Mus musculus Znf592 (Zinc finger protein 592)

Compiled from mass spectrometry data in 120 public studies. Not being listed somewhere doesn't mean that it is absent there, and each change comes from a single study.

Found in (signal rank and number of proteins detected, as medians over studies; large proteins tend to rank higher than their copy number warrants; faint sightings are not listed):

- B cells | rank 1500 of 6800 (2 studies, 860 to 2100)
- peritoneal mast cells | rank 1700 of 4700 (1 study)
- blood progenitor cells | rank 2400 of 8300 (1 study)
- pelvis | rank 2100 of 6100 (1 study)
- Neuro-2a cells | rank 2300 of 7200 (2 studies, 610 to 4000)
- femur | rank 2100 of 6200 (1 study)
- spleen B cells | rank 2200 of 5900 (2 studies, 2100 to 2300)
- CD4+ T cells | rank 2400 of 7100 (6 studies, 1300 to 4100)
- naive CD8+ T cells | rank 2100 of 4700 (2 studies, 1900 to 2300)
- Th2 cells | rank 2600 of 7200 (2 studies, 2300 to 2900)
- activated B cells | rank 3000 of 7800 (2 studies, 2900 to 3100)
- peritoneal exudate cells | rank 2400 of 4700 (1 study)
- forearm bone | rank 2800 of 6400 (1 study)
- induced regulatory T cells | rank 2300 of 3800 (1 study)
- lymph node T cells | rank 3100 of 7000 (1 study)
- glomerulus | rank 3000 of 6100 (3 studies, 2600 to 4900)
- bone marrow pro/pre-B cells | rank 2500 of 4200 (1 study)
- bone marrow inflammatory monocytes | rank 3200 of 6700 (1 study)
- MutuDC cells | rank 3200 of 6400 (1 study)
- MH22a cells | rank 3100 of 6300 (1 study)
- naive CD4+ T cells | rank 2700 of 4500 (1 study)
- T cells | rank 3300 of 6800 (2 studies, 2400 to 4200)
- J774A.1 cells | rank 3100 of 5900 (1 study)
- activated splenocytes | rank 2900 of 5000 (1 study)
- preMegE bone marrow progenitors | rank 2700 of 4200 (1 study)
- marginal zone B cells | rank 2900 of 4900 (1 study)
- splenic marginal zone B cells | rank 2900 of 4900 (1 study)
- spinal cord macrophages | rank 3900 of 8400 (1 study)
- calvaria | rank 2900 of 4600 (1 study)
- ML-1 cells | rank 3600 of 7000 (1 study)
- activated CD4+ T cells | rank 2900 of 4600 (2 studies, 2700 to 3100)
- Th17 cells | rank 3300 of 6000 (1 study)
- glomeruli | rank 4200 of 9700 (1 study)
- colon epithelium (Mus musculus with Citrobacter rodentium) | rank 3500 of 6300 (1 study)
- small intestine epithelium | rank 3100 of 4900 (1 study)
- microglia | rank 3700 of 7200 (4 studies, 3300 to 4200)
- forebrain excitatory neurons | rank 3000 of 4700 (1 study)
- preCFU-E bone marrow progenitors | rank 2900 of 4400 (1 study)
- γδT17 cells | rank 3500 of 6100 (1 study)
- colon epithelial cells | rank 3900 of 7300 (2 studies, 3100 to 4800)
- epididymal white adipose tissue | rank 3200 of 4800 (1 study)
- AML cells | rank 3500 of 5600 (1 study)
- embryo head | rank 4100 of 7400 (1 study)
- CD8+ T cells | rank 3900 of 6800 (9 studies, middle half 3700 to 4400)
- kidney | rank 5000 of 11000 (1 study)
- lung | rank 4200 of 7400 (2 studies, 3400 to 5000)
- RAW264.7 cells | rank 3800 of 6200 (1 study)
- embryonic fibroblasts | rank 4300 of 7700 (3 studies, 4100 to 5300)
- NSC-34 cells | rank 4000 of 6300 (1 study)
- mast cells | rank 4000 of 6600 (1 study)
- kidney tubules | rank 4000 of 6600 (1 study)
- hepatoma cells | rank 4700 of 8600 (1 study)
- immortalized bone marrow-derived macrophages | rank 4000 of 6300 (1 study)
- spleen | rank 4600 of 8200 (6 studies, 2100 to 5300)
- kidney glomerulus | rank 4800 of 8800 (1 study)
- bone marrow-derived macrophages | rank 4300 of 7000 (2 studies, 3700 to 5000)
- liver | rank 4500 of 7700 (8 studies, middle half 4300 to 5200)
- lung adenocarcinoma cells | rank 3900 of 5500 (1 study)
- E0771 cells | rank 4000 of 6000 (1 study)
- ovary | rank 4700 of 7900 (1 study)
- N9 microglia | rank 4200 of 6300 (1 study)
- cortical neurons | rank 4900 of 8600 (1 study)
- brain endothelial cells | rank 4500 of 7200 (1 study)
- thymus | rank 4800 of 8000 (1 study)
- cytotoxic T cells | rank 4600 of 6800 (3 studies, 3500 to 4600)
- embryonic stem cells | rank 4800 of 7500 (2 studies, 4200 to 5500)
- small intestine | rank 4700 of 6900 (1 study)
- IMG microglial cells | rank 5000 of 7700 (2 studies, 4400 to 5700)
- podocytes | rank 5100 of 7400 (1 study)
- hippocampal neurons | rank 5600 of 8000 (1 study)
- brain | rank 6700 of 9900 (1 study)

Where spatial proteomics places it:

- nucleus | liver

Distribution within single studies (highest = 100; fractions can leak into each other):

- microglia 100, BV-2 cells 9, cultured microglia 4
- fractions of neural stem cells: nucleus 100, whole 27, cytosol 11

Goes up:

- mouse embryonic stem cells (E14TG2a) differentiated towards epiblast-like cells; 72 h of epiblast-like cell induction vs untreated: 2.5× (n=4)
- epiblast-like cells differentiated for 48 h from mouse J1 embryonic stem cells vs naive mouse J1 embryonic stem cells cultured in 2i/LIF; epiblast-like cells (48 h differentiation) vs naive embryonic stem cells, both wild type: 2.1× (n=3)
- immortalized mouse macrophages with CRISPR MARCKS knockout; LPS (24 h) vs untreated, in MARCKS knockout cells: quantified only in KO LPS 24 h (n=3)
- oocytes isolated from mouse ovaries; postnatal day 15 vs day 10: 2.3× (n=6)
- pancreas of mice; cerulein-induced acute pancreatitis vs sham: 1.6× (n=6)

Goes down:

- primary B cells from mouse lymph nodes, activated in culture; LPS + IL-4 stimulation vs naive: 2.3× (n=3)
- primary B cells from mouse lymph nodes; activated vs naive: 2.6× (n=3)
- CD19+ B cells sorted from lymph nodes of adult C57BL/6 mice; LPS and IL-4 (24 h) vs naive: 1.5× (n=3)
- B cells purified from lymph nodes of adult C57BL/6 mice; anti-IgM (40 h) vs naive: 2.4× (n=3)
- B cells purified from lymph nodes of adult C57BL/6 mice; anti-IgM + anti-CD40 (40 h) vs naive: 2.9× (n=3)
- B cells purified from lymph nodes of adult C57BL/6 mice; anti-IgM + anti-CD40 + IL-4 (40 h) vs naive: 2.5× (n=3)
- B cells purified from lymph nodes of adult C57BL/6 mice; anti-IgM + IL-4 (40 h) vs naive: 2× (n=3)
- mouse embryonic fibroblasts and early iPSC colonies during reprogramming with Yamanaka factors; day 3 vs day 0 of reprogramming, wild-type: 1.6× (n=3)
- mouse embryonic fibroblasts and early iPSC colonies during reprogramming with Yamanaka factors; day 3 vs day 0 of reprogramming, CYLD-deficient: 1.6× (n=3)
- cultured primary mouse mast cells; IgE, IL-4 and IL-33 vs untreated: 1.9× (n=4)

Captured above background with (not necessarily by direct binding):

- anti-HA pull-downs from mouse B3 pre-B cells; HA-IKZF1 wild-type pull-down vs control cells pull-down: 11× (n=3)
- anti-GFP pull-downs from nuclear extracts of mouse E14 embryonic stem cells; Mta2-GFP pull-down vs untagged control pull-down: quantified only in Mta2 bait (n=3, technical repeats)
- anti-GFP pull-downs from nuclear extracts of mouse E14 embryonic stem cells; Mta2-GFP pull-down vs untagged control pull-down, both after Mbd3 deletion: quantified only in Mta2 bait Mbd3 deleted (n=3, technical repeats)
- anti-FLAG pull-downs from nuclear extracts of mouse E14 embryonic stem cells; Mta3-FLAG pull-down vs untagged control pull-down: quantified only in Mta3 bait (n=3, technical repeats)
- anti-FLAG pull-downs from nuclear extracts of mouse E14 embryonic stem cells; Mta3-FLAG pull-down vs untagged control pull-down, both after Mbd3 deletion: quantified only in Mta3 bait Mbd3 deleted (n=3, technical repeats)
- streptavidin pull-downs from mouse embryonic stem cells stably expressing BirA* fusion proteins; BirA*-LSD1 pull-down vs BirA*-NLS, before retinoic acid: 24× (n=4)
- streptavidin pull-downs from mouse embryonic stem cells stably expressing BirA* fusion proteins; BirA*-LSD1 pull-down vs BirA*-NLS, retinoic acid for 24 h: 12× (n=4)
- streptavidin pull-downs from mouse embryonic stem cells stably expressing BirA* fusion proteins; BirA*-LSD1 pull-down vs BirA*-NLS, retinoic acid for 66 h: 4.8× (n=4)
- anti-FLAG pull-downs from nuclear extract of mouse epiblast stem cells; MBD3-3xFLAG pull-down vs untagged control pull-down: quantified only in MBD3-FLAG (n=3)
- anti-KLF5 and control IgG immunoprecipitations from mouse trophoblast stem cells; KLF5 antibody pull-down vs IgG control: quantified only in TSC KLF5 (n=3)

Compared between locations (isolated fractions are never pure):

- Mus musculus nuclear extract; lung vs liver, ZT7: 2× lower (n=3)
- mouse neural stem cells; nucleus vs whole cell input: 3.8× higher (n=4)
- mouse neural stem cells; nucleus vs cytosol: 9.2× higher (n=4)
- Mus musculus T-cell blasts; TIS vs parental cell lysate: 4.7× higher (n=3)

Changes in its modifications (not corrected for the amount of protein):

- S1089 phosphorylation (Q8BHZ4): mouse Ba/F3 pro-B cells expressing JAK2; JAK2 V617F vs wild-type JAK2, both untreated: quantified only in WT untreated (n=4)
- S1089 phosphorylation (Q8BHZ4): mouse Ba/F3 pro-B cells expressing JAK2; EPO vs untreated, wild-type JAK2: quantified only in WT untreated (n=4)
- S1089 phosphorylation (Q8BHZ4): ULK1/ULK2 double knockout mouse embryonic fibroblasts; HBSS starvation (1 h) vs fed DMEM, in ULK1-re-expressing cells: 1.8× lower (n=5)
- S1198 phosphorylation (Q8BHZ4): mouse 3T3-L1 adipocytes differentiated in culture; TNF vs untreated, both unstimulated: 2.1× lower (n=4)
- S142 phosphorylation (Q8BHZ4): mouse Ba/F3 pro-B cells expressing JAK2; EPO vs untreated, wild-type JAK2: 1.6× lower (n=4)
- S142 phosphorylation (Q8BHZ4): mouse Ba/F3 pro-B cells expressing JAK2; ruxolitinib and EPO vs EPO alone, wild-type JAK2: 2.2× higher (n=4)
- S142 phosphorylation (Q8BHZ4): mouse Ba/F3 pro-B cells expressing JAK2 V617F; Ybx1 shRNA knockdown vs non-targeting shRNA: 1.9× lower (n=4)
- S145 phosphorylation (Q8BHZ4): mouse Ba/F3 pro-B cells expressing JAK2; EPO vs untreated, wild-type JAK2: 1.7× lower (n=4)
- S145 phosphorylation (Q8BHZ4): mouse Ba/F3 pro-B cells expressing JAK2; ruxolitinib and EPO vs EPO alone, wild-type JAK2: 2.2× higher (n=4)
- S145 phosphorylation (Q8BHZ4): mouse Ba/F3 pro-B cells expressing JAK2 V617F; Ybx1 shRNA knockdown vs non-targeting shRNA: 1.8× lower (n=4)
- S146 phosphorylation (Q8BHZ4): mouse Ba/F3 pro-B cells expressing JAK2; EPO vs untreated, wild-type JAK2: 2× lower (n=4)
- S146 phosphorylation (Q8BHZ4): mouse Ba/F3 pro-B cells expressing JAK2; ruxolitinib and EPO vs EPO alone, wild-type JAK2: 2.6× higher (n=4)
- S146 phosphorylation (Q8BHZ4): mouse Ba/F3 pro-B cells expressing JAK2 V617F; Ybx1 shRNA knockdown vs non-targeting shRNA: 1.8× lower (n=4)
- S146 phosphorylation (Q8BHZ4): mouse embryonic stem cells (E14TG2a) differentiated towards epiblast-like cells; 72 h of epiblast-like cell induction vs untreated: 1.9× higher (n=4)
- S326 phosphorylation (Q8BHZ4): mouse Ba/F3 pro-B cells expressing JAK2; JAK2 V617F vs wild-type JAK2, both untreated: quantified only in V617F untreated (n=4)
- S329 and/or S332 phosphorylation (Q8BHZ4): mouse Ba/F3 pro-B cells expressing JAK2; JAK2 V617F vs wild-type JAK2, both untreated: 1.5× higher (n=4)
- S34 phosphorylation (Q8BHZ4): mouse mammary tumour cells with a conditional p38a (Mapk14) allele, SILAC-labelled cultures, phosphopeptide-enriched; p38a deletion (4-hydroxytamoxifen) vs ethanol vehicle: 1.9× lower (n=7)
- S346 phosphorylation (Q8BHZ4): mouse Ba/F3 pro-B cells expressing JAK2 V617F; Ybx1 shRNA knockdown vs non-targeting shRNA: quantified only in shNT control (n=4)
- S39 phosphorylation (Q8BHZ4): mouse Ba/F3 pro-B cells expressing JAK2 V617F; Ybx1 shRNA knockdown vs non-targeting shRNA: 9.6× higher (n=4)
- S39 phosphorylation (Q8BHZ4): mouse embryonic stem cells (E14TG2a) differentiated towards epiblast-like cells; 72 h of epiblast-like cell induction vs untreated: 3.4× lower (n=4)
- S39 phosphorylation (Q8BHZ4): mouse NIH3T3 cell clones stably expressing human Erk1; day 3 vs day 1 after plating, wild-type Erk1: 2.2× lower (n=3)
- S39 phosphorylation (Q8BHZ4): mouse NIH3T3 cell clones stably expressing human Erk1; day 3 vs day 1 after plating, Erk1 R84H: 1.6× lower (n=3)
- S573 phosphorylation (Q8BHZ4): mouse Ba/F3 pro-B cells expressing JAK2 V617F; Ybx1 shRNA knockdown vs non-targeting shRNA: quantified only in shNT control (n=4)
- S78 phosphorylation (Q8BHZ4): 3T3-L1 adipocytes differentiated in culture from fibroblasts; BCNU and auranofin (2 h) vs untreated, both stimulated with insulin: 1.6× higher (n=4)
- S78 phosphorylation (Q8BHZ4): mouse 3T3-L1 adipocytes differentiated in culture; chronic insulin vs untreated, both insulin-stimulated: 3.8× lower (n=4)
- S78 phosphorylation (Q8BHZ4): ULK1/ULK2 double knockout mouse embryonic fibroblasts; HBSS starvation (1 h) vs fed DMEM, in ULK1-re-expressing cells: 2.2× lower (n=5)
- T6 phosphorylation (Q8BHZ4): mouse 3T3-L1 adipocytes differentiated in culture; insulin (100 nM, 10 min) vs no insulin, in dexamethasone-treated cells: 3× higher (n=4)